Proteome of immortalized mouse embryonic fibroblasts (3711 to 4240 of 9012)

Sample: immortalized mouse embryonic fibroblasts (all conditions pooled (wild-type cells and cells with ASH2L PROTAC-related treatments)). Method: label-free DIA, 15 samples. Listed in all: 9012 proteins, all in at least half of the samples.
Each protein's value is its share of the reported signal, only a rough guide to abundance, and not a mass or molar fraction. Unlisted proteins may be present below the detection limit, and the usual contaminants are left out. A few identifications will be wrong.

3711. Coa6	23 ppm
3712. Rfc4	23 ppm
3713. Hbs1l	23 ppm
3714. Pla2g15	23 ppm
3715. Ppp6r3	23 ppm
3716. Lancl1	23 ppm
3717. Mboat7	23 ppm
3718. Tmem115	23 ppm
3719. Dcaf8	23 ppm
3720. Ark2n	23 ppm
3721. Irf2bp1	23 ppm
3722. Dck	23 ppm
3723. Vrk1	23 ppm
3724. Zzef1	23 ppm
3725. Ggps1	23 ppm
3726. Nsa2	23 ppm
3727. Commd6	23 ppm
3728. Ppp1r9b	23 ppm
3729. Itpr1	23 ppm
3730. Nipsnap3b	23 ppm
3731. Alad	23 ppm
3732. Gvin1	23 ppm
3733. L2hgdh	23 ppm
3734. Camsap1	23 ppm
3735. Polr2g	23 ppm
3736. Trappc2	23 ppm
3737. Dennd4c	23 ppm
3738. Hook2	23 ppm
3739. Dhx57	23 ppm
3740. Psen1	23 ppm
3741. Galnt3	23 ppm
3742. Csnk1e	23 ppm
3743. Mgat2	23 ppm
3744. Preb	23 ppm
3745. Snx17	23 ppm
3746. Mroh1	23 ppm
3747. Guf1	23 ppm
3748. Mvb12a	23 ppm
3749. Mical2	23 ppm
3750. Ndufaf7	23 ppm
3751. Mrps26	23 ppm
3752. Phactr1	23 ppm
3753. Vps41	23 ppm
3754. Tex10	23 ppm
3755. Kif20a	23 ppm
3756. Gpkow	23 ppm
3757. Sbno1	23 ppm
3758. Aqp1	23 ppm
3759. Stag2	23 ppm
3760. Mgat1	23 ppm
3761. Aftph	23 ppm
3762. Prnp	23 ppm
3763. Hgh1	23 ppm
3764. Ndufa3	23 ppm
3765. Isoc1	23 ppm
3766. Cpsf1	23 ppm
3767. Pc	23 ppm
3768. Fto	23 ppm
3769. Cdc23	23 ppm
3770. Git1	23 ppm
3771. Abraxas2	23 ppm
3772. Kank1	23 ppm
3773. Bag1	23 ppm
3774. Lrrc8c	23 ppm
3775. Tmem65	23 ppm
3776. Trir	23 ppm
3777. Prpf39	23 ppm
3778. Hmgcl	23 ppm
3779. Wdr75	23 ppm
3780. Etnk1	23 ppm
3781. Utp11	23 ppm
3782. Jak1	23 ppm
3783. Ehmt1	23 ppm
3784. Ano10	23 ppm
3785. Dip2b	23 ppm
3786. Spp1	23 ppm
3787. Manea	22 ppm
3788. Ier3ip1	22 ppm
3789. Cc2d1a	22 ppm
3790. Ppip5k2	22 ppm
3791. Nbeal1	22 ppm
3792. Dimt1	22 ppm
3793. Rab39b	22 ppm
3794. Mmp2	22 ppm
3795. Znf593	22 ppm
3796. Arhgef18	22 ppm
3797. Cyth3	22 ppm
3798. Washc5	22 ppm
3799. Pcid2	22 ppm
3800. Ndn	22 ppm
3801. Raph1	22 ppm
3802. Rab12	22 ppm
3803. Mrpl27	22 ppm
3804. Cdr2l	22 ppm
3805. Git2	22 ppm
3806. Saal1	22 ppm
3807. Exoc1	22 ppm
3808. Taco1	22 ppm
3809. Trip6	22 ppm
3810. Stbd1	22 ppm
3811. Gid8	22 ppm
3812. Atf1	22 ppm
3813. Maged1	22 ppm
3814. Tmem63a	22 ppm
3815. Shoc2	22 ppm
3816. Pcdh7	22 ppm
3817. Cog4	22 ppm
3818. Nob1	22 ppm
3819. Commd1	22 ppm
3820. Mrpl23	22 ppm
3821. Wipi2	22 ppm
3822. Cdk2ap1	22 ppm
3823. Med12	22 ppm
3824. Abhd16a	22 ppm
3825. RO60	22 ppm
3826. Ppp2r2d	22 ppm
3827. Cux1	22 ppm
3828. Esr1	22 ppm
3829. Slc1a5	22 ppm
3830. Trappc6b	22 ppm
3831. Mrpl24	22 ppm
3832. Mras	22 ppm
3833. Dgat1	22 ppm
3834. Nubp2	22 ppm
3835. Ptp4a2	22 ppm
3836. Znf330	22 ppm
3837. Patl1	22 ppm
3838. Mtres1	22 ppm
3839. Kct2	22 ppm
3840. Ccdc22	22 ppm
3841. Polr3b	22 ppm
3842. Mrpl32	22 ppm
3843. Gm55359	22 ppm
3844. Pbrm1	22 ppm
3845. Nisch	22 ppm
3846. Rab3il1	22 ppm
3847. Agfg2	22 ppm
3848. Gnpat	22 ppm
3849. Osbpl3	22 ppm
3850. Man1a2	22 ppm
3851. Mff	22 ppm
3852. Rbm15	22 ppm
3853. Wdr45b	22 ppm
3854. Klhl7	22 ppm
3855. Arxes1	22 ppm
3856. Tmem259	22 ppm
3857. Lsg1	22 ppm
3858. Fdx1	22 ppm
3859. Cog5	22 ppm
3860. Golt1b	22 ppm
3861. Zc3h13	22 ppm
3862. Aldh1a1	22 ppm
3863. H1-2	22 ppm
3864. Tulp3	22 ppm
3865. Chp1	22 ppm
3866. Wdr48	22 ppm
3867. Med16	22 ppm
3868. Ppp1r8	22 ppm
3869. Ppan	22 ppm
3870. Dnaja4	22 ppm
3871. Mki67	22 ppm
3872. Sesn2	22 ppm
3873. Ccdc102a	22 ppm
3874. Paf1	22 ppm
3875. Rnaset2a/Rnaset2b	22 ppm
3876. Sap30bp	21 ppm
3877. Smndc1	21 ppm
3878. Arhgef12	21 ppm
3879. Acsf3	21 ppm
3880. Prp4k	21 ppm
3881. Znfx1	21 ppm
3882. Rabgap1	21 ppm
3883. Q91WE4 (UPF0729 protein C18orf32 homolog)	21 ppm
3884. Mogs	21 ppm
3885. Tmem70	21 ppm
3886. St3gal2	21 ppm
3887. Mrps28	21 ppm
3888. Galm	21 ppm
3889. Chmp6	21 ppm
3890. Lamtor5	21 ppm
3891. Slc31a1	21 ppm
3892. Mccc1	21 ppm
3893. Elavl2	21 ppm
3894. QNG1	21 ppm
3895. Tbck	21 ppm
3896. Dpf2	21 ppm
3897. Clpb	21 ppm
3898. Fahd1	21 ppm
3899. Fntb	21 ppm
3900. Ift52	21 ppm
3901. Reps1	21 ppm
3902. Gins3	21 ppm
3903. Dcun1d2	21 ppm
3904. Trmt10c	21 ppm
3905. Ptprk	21 ppm
3906. Cul4a	21 ppm
3907. Mink1	21 ppm
3908. Tvp23b	21 ppm
3909. Caap1	21 ppm
3910. Bpgm	21 ppm
3911. Nudt4	21 ppm
3912. Irak4	21 ppm
3913. Stk38	21 ppm
3914. Scaf11	21 ppm
3915. Pole3	21 ppm
3916. Dvl2	21 ppm
3917. Timm22	21 ppm
3918. Itfg2	21 ppm
3919. Uck2	21 ppm
3920. Otulin	21 ppm
3921. Dzip1l	21 ppm
3922. Nphp4	21 ppm
3923. Polb	21 ppm
3924. Rasa3	21 ppm
3925. Mrpl53	21 ppm
3926. Vars2	21 ppm
3927. Utp25	21 ppm
3928. Commd9	21 ppm
3929. Spryd7	21 ppm
3930. Tmem9b	21 ppm
3931. Nacad	21 ppm
3932. Serinc1	21 ppm
3933. Stx5	21 ppm
3934. Polr2i	21 ppm
3935. Map4k3	21 ppm
3936. Synrg	21 ppm
3937. Atg101	21 ppm
3938. Cmss1	21 ppm
3939. Acyp2	21 ppm
3940. Exoc2	21 ppm
3941. Sgcd	21 ppm
3942. Cdc73	21 ppm
3943. Vps37c	21 ppm
3944. Klf13	21 ppm
3945. Fkbp5	21 ppm
3946. Stx6	21 ppm
3947. Setd6	21 ppm
3948. Exoc5	21 ppm
3949. Q3U6N9 (UPF0488 protein C8orf33 homolog)	21 ppm
3950. Tfe3	21 ppm
3951. Poglut3	21 ppm
3952. Mrpl4	21 ppm
3953. Plcg1	20 ppm
3954. Rbm42	20 ppm
3955. Dab2	20 ppm
3956. Dda1	20 ppm
3957. Stk17b	20 ppm
3958. Pak1ip1	20 ppm
3959. Nubp1	20 ppm
3960. Arhgap42	20 ppm
3961. Ppm1b	20 ppm
3962. Pip4p1	20 ppm
3963. Smoc2	20 ppm
3964. Rai1	20 ppm
3965. Exog	20 ppm
3966. Itpripl2	20 ppm
3967. Agk	20 ppm
3968. Kidins220	20 ppm
3969. Kifc1	20 ppm
3970. Prkab1	20 ppm
3971. Epg5	20 ppm
3972. Acp2	20 ppm
3973. Taok1	20 ppm
3974. Ldb3	20 ppm
3975. Cd99l2	20 ppm
3976. Mapk10	20 ppm
3977. Dock1	20 ppm
3978. Mzt1	20 ppm
3979. Vps13a	20 ppm
3980. Fat4	20 ppm
3981. Elp5	20 ppm
3982. Rab30	20 ppm
3983. Igfbp4	20 ppm
3984. Jmjd6	20 ppm
3985. Mrps31	20 ppm
3986. Pold1	20 ppm
3987. Urb2	20 ppm
3988. Prc1	20 ppm
3989. Imp4	20 ppm
3990. Efemp2	20 ppm
3991. Ppp1r12b	20 ppm
3992. Ube2f	20 ppm
3993. Ap5b1	20 ppm
3994. Nop53	20 ppm
3995. Pde5a	20 ppm
3996. Chchd1	20 ppm
3997. Tgfb3	20 ppm
3998. Serpinb9g	20 ppm
3999. Spag7	20 ppm
4000. Trafd1	20 ppm
4001. Tor1b	20 ppm
4002. Dennd1a	20 ppm
4003. Sppl2a	20 ppm
4004. Cnot10	20 ppm
4005. Mapk9	20 ppm
4006. Smpd1	20 ppm
4007. Fbxo22	20 ppm
4008. Mfap1a/Mfap1b	20 ppm
4009. Adarb1	20 ppm
4010. Mrgbp	20 ppm
4011. Anapc4	20 ppm
4012. Gnl2	20 ppm
4013. Nat2	20 ppm
4014. Eps8l2	20 ppm
4015. Anln	20 ppm
4016. Dvl3	20 ppm
4017. Bnip2	20 ppm
4018. Utp14a	20 ppm
4019. Ppat	20 ppm
4020. Atg16l1	20 ppm
4021. Hsdl2	20 ppm
4022. Adgrl3	20 ppm
4023. Becn1	20 ppm
4024. Rnf213	20 ppm
4025. Dguok	20 ppm
4026. Ivns1abp	20 ppm
4027. Rapgef1	20 ppm
4028. Rab3gap1	20 ppm
4029. Ipo13	20 ppm
4030. Cln5	20 ppm
4031. Rab4a	20 ppm
4032. Rhob	20 ppm
4033. Tprg1l	20 ppm
4034. Bicra	20 ppm
4035. Pten	20 ppm
4036. Pigk	20 ppm
4037. Znf638	20 ppm
4038. Rbms3	20 ppm
4039. Dffa	20 ppm
4040. Arfip2	20 ppm
4041. Q6PIU9 (Uncharacterized protein FLJ45252 homolog)	20 ppm
4042. Camk1	20 ppm
4043. Adamtsl3	20 ppm
4044. Sec14l1	20 ppm
4045. Pmf1	19 ppm
4046. Fbxw8	19 ppm
4047. Amacr	19 ppm
4048. Zng1	19 ppm
4049. Sumf1	19 ppm
4050. Pxdn	19 ppm
4051. Klhdc2	19 ppm
4052. Scfd2	19 ppm
4053. Scarb1	19 ppm
4054. Skic2	19 ppm
4055. Rbbp5	19 ppm
4056. Cmas	19 ppm
4057. Jph2	19 ppm
4058. Ift122	19 ppm
4059. Tgfbr2	19 ppm
4060. Fbxo9	19 ppm
4061. Pcbd2	19 ppm
4062. Ddx41	19 ppm
4063. Cetn3	19 ppm
4064. Nipsnap1	19 ppm
4065. Tmco3	19 ppm
4066. Marchf5	19 ppm
4067. Qsox2	19 ppm
4068. Dennd2a	19 ppm
4069. Isca2	19 ppm
4070. Prps1l1	19 ppm
4071. Pdcd2	19 ppm
4072. Tnrc6a	19 ppm
4073. Vps4a	19 ppm
4074. Fam136a	19 ppm
4075. Cbr3	19 ppm
4076. Apbb1ip	19 ppm
4077. Tmem67	19 ppm
4078. Cyth2	19 ppm
4079. Slc16a1	19 ppm
4080. Kif2c	19 ppm
4081. Rab3ip	19 ppm
4082. Exosc2	19 ppm
4083. Slc7a6	19 ppm
4084. Mrps30	19 ppm
4085. Gmpr	19 ppm
4086. Pdcd4	19 ppm
4087. Slc12a4	19 ppm
4088. Fdx2	19 ppm
4089. Nosip	19 ppm
4090. Bnip1	19 ppm
4091. Phf23	19 ppm
4092. Slco4a1	19 ppm
4093. Tom1	19 ppm
4094. Glipr1	19 ppm
4095. Cnot7	19 ppm
4096. Gtf2a2	19 ppm
4097. Yy1	19 ppm
4098. Pdxp	19 ppm
4099. Rdh13	19 ppm
4100. Washc1	19 ppm
4101. Slc4a1ap	19 ppm
4102. Anapc1	19 ppm
4103. Polr1a	19 ppm
4104. Lmcd1	19 ppm
4105. Fmnl2	19 ppm
4106. Ints4	19 ppm
4107. Kalrn	19 ppm
4108. Bms1	19 ppm
4109. Yrdc	19 ppm
4110. Hint2	19 ppm
4111. Mmaa	19 ppm
4112. Acsl1	19 ppm
4113. Crtc3	19 ppm
4114. Ctr9	19 ppm
4115. Map2k7	19 ppm
4116. Ddx10	19 ppm
4117. Septin6	19 ppm
4118. Armh3	19 ppm
4119. Il6st	19 ppm
4120. Nop14	19 ppm
4121. Gstt3	19 ppm
4122. Ufl1	19 ppm
4123. Tmem230	19 ppm
4124. Ftsj1	19 ppm
4125. Mtnd4	19 ppm
4126. Ammecr1l	19 ppm
4127. Lamtor3	19 ppm
4128. Dse	19 ppm
4129. Gpn3	19 ppm
4130. 2200002D01Rik	19 ppm
4131. Ylpm1	19 ppm
4132. Vps53	19 ppm
4133. Ppie	19 ppm
4134. Foxk1	19 ppm
4135. Mcat	19 ppm
4136. Q9D7E4 (UPF0449 protein C19orf25 homolog)	19 ppm
4137. Phactr4	19 ppm
4138. Ahcyl2	19 ppm
4139. Cul7	19 ppm
4140. Cebpb	19 ppm
4141. Mrps14	19 ppm
4142. Cnrip1	18 ppm
4143. Tomm20	18 ppm
4144. Znf148	18 ppm
4145. Pex11b	18 ppm
4146. Cd2bp2	18 ppm
4147. Stambp	18 ppm
4148. Xrcc6	18 ppm
4149. Adam17	18 ppm
4150. Elp4	18 ppm
4151. Ccnh	18 ppm
4152. Atl2	18 ppm
4153. Mrps18a	18 ppm
4154. Toe1	18 ppm
4155. Mpdz	18 ppm
4156. Lrrc57	18 ppm
4157. Prkrip1	18 ppm
4158. Zw10	18 ppm
4159. Mrps24	18 ppm
4160. Fez2	18 ppm
4161. Dlgap4	18 ppm
4162. Zc3h7b	18 ppm
4163. Smarcd3	18 ppm
4164. Ppp1r13l	18 ppm
4165. Wdr19	18 ppm
4166. Tmed1	18 ppm
4167. Isy1	18 ppm
4168. Abr	18 ppm
4169. Dcun1d5	18 ppm
4170. Wipi1	18 ppm
4171. Thoc6	18 ppm
4172. Diablo	18 ppm
4173. Mrpl3	18 ppm
4174. Cpsf2	18 ppm
4175. Plekha1	18 ppm
4176. Rabl2	18 ppm
4177. Adck1	18 ppm
4178. Exoc7	18 ppm
4179. Rbl2	18 ppm
4180. Lamtor4	18 ppm
4181. Tmem181a	18 ppm
4182. Nedd1	18 ppm
4183. Nudcd3	18 ppm
4184. Chkb	18 ppm
4185. Elp6	18 ppm
4186. Lig1	18 ppm
4187. Gla	18 ppm
4188. Las1l	18 ppm
4189. Tax1bp1	18 ppm
4190. Wdr35	18 ppm
4191. Gale	18 ppm
4192. Fdft1	18 ppm
4193. Tsr1	18 ppm
4194. Scrn1	18 ppm
4195. Glce	18 ppm
4196. Mea1	18 ppm
4197. Commd4	18 ppm
4198. Pisd	18 ppm
4199. Alg10b	18 ppm
4200. Amfr	18 ppm
4201. Med25	18 ppm
4202. Otud4	18 ppm
4203. Mavs	18 ppm
4204. Ctu1	18 ppm
4205. Cdk9	18 ppm
4206. Rnf114	18 ppm
4207. Gpam	18 ppm
4208. Mt1	18 ppm
4209. Naa30	18 ppm
4210. Rnf10	18 ppm
4211. Rabac1	18 ppm
4212. Col6a2	18 ppm
4213. Tulp4	18 ppm
4214. Lmo7	18 ppm
4215. Smad4	18 ppm
4216. Rbl1	18 ppm
4217. Mapk7	18 ppm
4218. Pgpep1	18 ppm
4219. Atp2c1	18 ppm
4220. Npc1	18 ppm
4221. Prrx1	18 ppm
4222. Znf318	18 ppm
4223. Yipf3	18 ppm
4224. Naa20	18 ppm
4225. Fads1	18 ppm
4226. Arhgef25	18 ppm
4227. Cdk7	18 ppm
4228. Vps39	18 ppm
4229. Synj2	18 ppm
4230. Mylk	18 ppm
4231. Rasal2	18 ppm
4232. Asf1a	18 ppm
4233. Tead1	18 ppm
4234. Mtfr1l	18 ppm
4235. Zbtb11	18 ppm
4236. Ube2g1	18 ppm
4237. Apobr	18 ppm
4238. Itsn1	18 ppm
4239. Unc5b	18 ppm
4240. Larp4b	18 ppm